## tef5 – Elongation factor 1-beta in Schizosaccharomyces pombe

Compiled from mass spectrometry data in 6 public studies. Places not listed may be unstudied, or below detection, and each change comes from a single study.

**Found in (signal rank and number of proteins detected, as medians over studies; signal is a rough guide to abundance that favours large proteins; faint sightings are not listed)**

• cultured cells: rank 88 of 1800 (4 studies, 50 to 190)

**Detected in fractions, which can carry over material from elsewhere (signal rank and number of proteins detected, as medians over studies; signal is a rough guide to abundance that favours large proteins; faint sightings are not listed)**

• cultured cells, culture medium: rank 28 of 2800 (1 study)

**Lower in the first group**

• phosphate-free medium for 8 h vs before starvation, in Schizosaccharomyces pombe whole-cell lysates: 1.4×
• phosphate-free medium for 12 h vs before starvation, in Schizosaccharomyces pombe whole-cell lysates: 1.4×
• phosphate-free medium for 24 h vs before starvation, in Schizosaccharomyces pombe whole-cell lysates: 1.6×
• phosphate starvation for 12 h vs phosphate-replete medium, in culture medium of Schizosaccharomyces pombe cells grown in defined synthetic medium for 12 h: 2.7× (n=3)